# Alpha-(1,6)-fucosyltransferase (Fut8), Mus musculus

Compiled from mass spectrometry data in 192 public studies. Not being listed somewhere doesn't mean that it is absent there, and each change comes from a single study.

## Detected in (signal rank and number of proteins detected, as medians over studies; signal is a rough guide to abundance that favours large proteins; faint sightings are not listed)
- olfactory bulb: #450 of 3600 (1 study)
- colon epithelium (Mus musculus with Citrobacter rodentium): #850 of 6300 (1 study)
- spinal cord neural stem cells: #810 of 5400 (1 study)
- colon epithelial cells: #940 of 5800 (4 studies, 670 to 1400)
- leukemia stem cells: #1300 of 6100 (2 studies, 870 to 1700)
- Ba/F3 cells: #1200 of 4900 (3 studies, 1000 to 1600)
- intestinal epithelial cells: #1500 of 7300 (1 study)
- forebrain excitatory neurons: #1200 of 4700 (1 study)
- blood basophils: #1200 of 3700 (1 study)
- intestinal crypts: #1300 of 3800 (2 studies, 910 to 1700)
- Purkinje cells: #1100 of 2600 (1 study)
- Hoxb8 progenitor cells: #1500 of 4800 (1 study)
- spinal cord stem cell cultures: #1600 of 4900 (1 study)
- gastric epithelial cells: #1600 of 4400 (1 study)
- bone marrow inflammatory monocytes: #2000 of 6700 (1 study)
- pancreatic cancer cells: #2000 of 7100 (1 study)
- lineage-negative bone marrow cells: #1600 of 4000 (1 study)
- proximal colon: #1900 of 5900 (1 study)
- MIN6 cells: #2300 of 8300 (1 study)
- distal colon: #2000 of 6000 (1 study)
- LLC cells: #1900 of 5500 (1 study)
- ovary: #2200 of 6900 (2 studies, 1200 to 3200)
- astrocytes: #2100 of 6200 (1 study)
- small intestine epithelium: #1900 of 4900 (1 study)
- blood progenitor cells: #2500 of 8300 (1 study)
- colon: #1900 of 4800 (7 studies, 450 to 2700)
- small intestine: #2200 of 6000 (2 studies, 1800 to 2600)
- intestine: #1900 of 4500 (3 studies, 1200 to 4000)
- hematopoietic progenitor cells: #2300 of 6600 (1 study)
- Paneth cells (Mus musculus with Salmonella enterica): #1900 of 4600 (1 study)
- neural stem cells: #1800 of 4000 (1 study)
- Paneth cells: #2000 of 4600 (1 study)
- mini-oocytes: #2300 of 6000 (1 study)
- full-grown oocytes: #1900 of 4200 (1 study)
- dorsal root ganglion: #2700 of 7900 (3 studies, 2000 to 2700)
- podocytes: #2200 of 5500 (2 studies, 1800 to 2700)
- pancreas: #2600 of 7400 (2 studies, 2300 to 2900)
- natural killer cells: #2100 of 4600 (1 study)
- sperm: #2000 of 4200 (1 study)
- jejunum: #2700 of 7600 (2 studies, 970 to 4400)
- cerebral microvessels: #1500 of 2300 (1 study)
- Y1 cells: #1800 of 3400 (1 study)
- cortical cultures (Mus musculus with Human alphaherpesvirus 1): #2000 of 4100 (1 study)
- forebrain: #2800 of 7600 (1 study)
- kidney tubules: #2500 of 6100 (2 studies, 2400 to 2600)
- ileum: #2500 of 6100 (1 study)
- sciatic nerve: #2600 of 6400 (5 studies, 990 to 2800)
- circle of Willis: #2100 of 4000 (1 study)
- Hoxb8-derived neutrophils: #2100 of 3900 (1 study)
- cortical neurons: #2800 of 6900 (3 studies, 1500 to 3000)
- striatum: #3000 of 8300 (2 studies, 2300 to 3700)
- large intestine: #2900 of 7300 (1 study)
- cortical cultures: #2300 of 4200 (1 study)
- inhibitory forebrain neurons: #2200 of 3800 (1 study)
- fibroblasts: #3200 of 7900 (1 study)
- glomeruli: #3600 of 9700 (1 study)
- kidney glomerulus: #3500 of 8800 (1 study)
- hippocampal neurons: #3200 of 7300 (2 studies, 2900 to 3500)
- round spermatids: #3100 of 7000 (1 study)
- late 2-cell embryo: #2700 of 5200 (2 studies, 2500 to 2900)
- cortical astrocytes: #3000 of 6500 (1 study)
- spermatocytes: #3200 of 7000 (1 study)
- cerebellum: #3200 of 6500 (4 studies, 2300 to 3800)
- late 1-cell embryo: #2900 of 5200 (2 studies)
- intestinal organoids: #3000 of 5300 (2 studies, 2300 to 3600)
- peritoneal macrophages: #3400 of 6800 (1 study)
- primary neurons: #3900 of 9200 (1 study)
- primary myoblasts: #2600 of 4100 (1 study)
- Th2 cells: #3400 of 7100 (1 study)
- CD8+ T cells: #3400 of 6700 (5 studies, 74 to 4600)
- Hepa 1-6 cells: #3600 of 7800 (1 study)
- pancreatic cancer organoids: #3000 of 5100 (1 study)
- kidney: #3400 of 6600 (13 studies, middle half 3100 to 3800)
- cardiac outflow tract: #3300 of 6200 (1 study)
- cultured hippocampal neurons: #2800 of 4400 (1 study)
- thymus: #3800 of 8000 (1 study)
- brain endothelial cells: #2800 of 4300 (5 studies, 1800 to 3800)
- adipose tissue: #3500 of 6500 (1 study)
- bone marrow neutrophils: #2800 of 4200 (1 study)
- quadriceps muscle: #2800 of 4000 (1 study)
- skeletal muscle: #3600 of 6600 (2 studies, 2900 to 4200)
- pancreatic islets: #4100 of 8500 (2 studies, 3800 to 4300)
- lung adenocarcinoma cells: #3300 of 5500 (1 study)
- cytotoxic T cells: #3600 of 6700 (2 studies, 2700 to 4600)
- NSC-34 cells: #3600 of 6300 (1 study)
- CD4+ T cells: #3800 of 7100 (1 study)
- bone marrow: #3900 of 7600 (2 studies, 3600 to 4300)
- MII oocytes: #3300 of 5200 (2 studies)
- peritoneal mast cells: #3100 of 4700 (1 study)
- heart left ventricle: #3200 of 5000 (1 study)
- blood myeloid cells: #3500 of 6000 (1 study)
- spleen: #4200 of 8200 (4 studies, 3900 to 4700)
- hippocampus: #4000 of 7500 (4 studies, 3700 to 4400)
- aorta: #3200 of 4800 (1 study)
- brain: #4100 of 7600 (10 studies, middle half 3200 to 4800)
- spermatogonia: #4100 of 7300 (1 study)
- testis: #4200 of 7800 (4 studies, 3500 to 4700)
- microglia: #4100 of 7400 (3 studies, 2100 to 4500)
- subcutaneous adipose tissue: #4500 of 8700 (1 study)
- liver: #3600 of 5700 (3 studies, 3600 to 5600)
- brown adipose tissue: #4400 of 7900 (1 study)
- prefrontal cortex: #3900 of 6400 (1 study)
- T cells: #4300 of 7400 (1 study)
- cerebral cortex: #4400 of 7800 (2 studies, 3500 to 5300)
- C2C12 cells: #4300 of 7200 (1 study)
- NIH-3T3 cells: #4200 of 6800 (1 study)
- hepatoma cells: #4800 of 8600 (1 study)
- visceral adipose tissue: #4800 of 8700 (1 study)
- B cells: #4500 of 7500 (1 study)
- lung fibroblasts: #4400 of 7100 (1 study)
- B16-F10 cells: #4600 of 7400 (1 study)
- MutuDC cells: #4400 of 6400 (1 study)
- embryonic fibroblasts: #4900 of 8000 (6 studies, 3100 to 5700)
- N9 microglia: #4400 of 6300 (1 study)
- ML-1 cells: #4700 of 7000 (1 study)
- spinal cord macrophages: #5200 of 8400 (1 study)
- stomach: #5100 of 8000 (2 studies, 4400 to 5800)
- muscle stem cells: #4700 of 6900 (1 study)
- bone marrow-derived macrophages: #5200 of 8000 (2 studies, 4900 to 5400)
- retina: #5000 of 7300 (1 study)
- anterior presomitic mesoderm: #5200 of 7800 (1 study)
- somites: #5400 of 7800 (1 study)
- thalamus: #5700 of 8800 (1 study)
- lung: #5800 of 9100 (3 studies, 4400 to 6200)
- BV-2 cells: #5600 of 8100 (1 study)

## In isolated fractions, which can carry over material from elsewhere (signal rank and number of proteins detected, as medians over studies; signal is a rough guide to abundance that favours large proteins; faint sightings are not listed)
- intestine, integral membranes: #420 of 1900 (1 study)
- brain microvessels, microvascular fragments: #1500 of 9100 (1 study)
- striatum, synaptosomes: #1800 of 7800 (1 study)
- bone marrow, membranes: #2200 of 8500 (1 study)

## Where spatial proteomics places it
- Golgi apparatus: kidney

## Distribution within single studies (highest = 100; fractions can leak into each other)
- podocytes 100, glomerular endothelial cells 33, mesangial cells 20
- kidney 100, brain 54, liver 30
- kidney 100, brain 64, liver 36
- small intestine 100, large intestine 97, bone marrow 66, skeletal muscle 41, down to gonadal adipose tissue 26
- dorsal root ganglion 100, sciatic nerve 96, dorsal spinal cord 50
- fractions of 4T1 cells: motile vesicles 100, 2800 g pellet 66, large extracellular vesicles 15, blebbisomes 11, down to small extracellular vesicles 9

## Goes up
- TLR9 ligand added vs none, in wild-type B cells stimulated with anti-IgM and anti-CD40, in splenic CD23+ B cells from mice, purified and stimulated in vitro: 1.9x (n=4)
- TLR9 ligand added vs none, in Rock1 knockout B cells stimulated with anti-IgM and anti-CD40, in splenic CD23+ B cells from mice, purified and stimulated in vitro: 1.9x (n=4)
- anti-IgM (40 h) vs naive, in B cells purified from lymph nodes of adult C57BL/6 mice: quantified only in IgM (n=3)
- anti-IgM + anti-CD40 (40 h) vs naive, in B cells purified from lymph nodes of adult C57BL/6 mice: quantified only in IgM + CD40 (n=3)
- 24 h starvation vs untreated, in cultured Kras-driven mouse cancer cells (PMXS vector control line): 1.5x (n=3)
- CYLD-deficient vs wild-type, day 3 of reprogramming, in mouse embryonic fibroblasts and early iPSC colonies during reprogramming with Yamanaka factors: 1.7x (n=3)
- 50 nM rapamycin (40 h) vs DMSO in control cells, in mouse EPP2 pancreatic cancer cells with doxycycline-induced Cas9: 1.5x (n=5)
- 50 nM rapamycin (40 h) vs DMSO in Ctu1 knockout cells, in mouse EPP2 pancreatic cancer cells with doxycycline-induced Cas9: 1.6x (n=5)
- differentiated enterocyte-like state (Wnt inhibition with IWP-2) vs crypt-like state (Wnt stimulation with CHIR99021), in mini-gut organoids grown from mouse Lgr5+ intestinal stem cells in Matrigel: 1.7x (n=3)
- differentiated (Wnt inhibition, IWP-2) vs crypt-like (Wnt stimulation, CHIR99021), in mini-gut organoids grown in Matrigel from mouse Lgr5+ intestinal stem cells: 1.8x (n=3)
- postnatal day 15 vs day 10, in oocytes isolated from mouse ovaries: 2.2x (n=6)
- zygotene vs leptotene spermatocytes, in sorted male germ cells from mouse testis: 2.8x (n=3)
- high-fat diet in low responders vs control diet, in subcutaneous white adipose tissue of adult male C57BL/6 mice: 11x (n=5)

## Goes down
- obese vs lean mice, SEC-isolated AdEVs, in adipocyte-derived extracellular vesicles from epididymal white adipose tissue of male C57BL/6J mice, isolated by size-exclusion chromatography: 1.9x (n=4)
- Compound 27 Elovl1 inhibitor (7 days) vs vehicle, in membrane fraction of bone marrow cells from INR leukemic mice co-cultured with bone marrow endothelial cells: 1.7x (n=3)
- 4 weeks vs 1 week of age, in brain of C57BL/6J mice: 2.1x (n=9)
- Usp30 knockout vs wild type, both restimulated with anti-CD3 for 4.5 h, in in vitro activated cytotoxic T lymphocytes from mouse, maintained in IL-2: 2x (n=4)
- day 21 vs day 7 of osteogenic differentiation, in matrix vesicles isolated from extracellular matrix of MC3T3-E1 mouse osteoblast cultures: 2.3x (n=3)
- anoxia vs normoxia, both in soft collagen matrix, in NIH 3T3 mouse fibroblasts embedded in 3D collagen type I matrices: 5.3x (n=3)
- postnatal day 5 vs day 2, in oocytes isolated from mouse ovaries: 2x (n=6)
- 14-week-old vs 4-week-old females, in sciatic nerve of C57BL/6J mice: 3x (n=3)

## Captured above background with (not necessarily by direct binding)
- B2 SINE 5' fragment RNA pull-down vs biotin-only pull-down, in sciatic nerve axoplasm of mice, pulled down with biotinylated RNA: 2.8x (n=3)
- B2 SINE 3' fragment RNA pull-down vs biotin-only pull-down, in sciatic nerve axoplasm of mice, pulled down with biotinylated RNA: 2.4x (n=3)

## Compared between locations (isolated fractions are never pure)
- MoVes vs small EVs, in extracellular vesicles from mouse 4T1 breast cancer cells: 13x higher (n=3)
- MoVes vs large EVs, in extracellular vesicles from mouse 4T1 breast cancer cells: 5.5x higher (n=3)
- isolated brain endothelial cells vs full brain tissue, in Mus musculus: 11x higher (n=4)
- dorsal spinal cord vs dorsal root ganglia, in Mus musculus: 1.9x lower (n=6)
- kidney vs brain, in Mus musculus: 1.8x higher (n=2)
- kidney vs brain, in Mus musculus: 1.5x higher (n=2)
- kidney vs liver, ZT4, in Mus musculus nuclear extract: 7.2x higher (n=3)
- kidney vs liver, ZT7, in Mus musculus nuclear extract: 6.3x higher (n=3)
- kidney vs liver, ZT10, in Mus musculus nuclear extract: 9.8x higher (n=3)
- liver vs brain, in Mus musculus: 1.8x lower (n=2)
- lung vs liver, ZT7, in Mus musculus nuclear extract: 4.6x higher (n=3)
- lung vs liver, ZT10, in Mus musculus nuclear extract: 3.8x higher (n=3)
- podocytes vs endothelial cells, in Mus musculus: 3x higher (n=5)

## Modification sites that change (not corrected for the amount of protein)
- S278 phosphorylation (Q9WTS2): TrkC D240A;D242A knock-in vs wild type, in cortex of 4-6 week-old mice: 1.4x lower (n=4)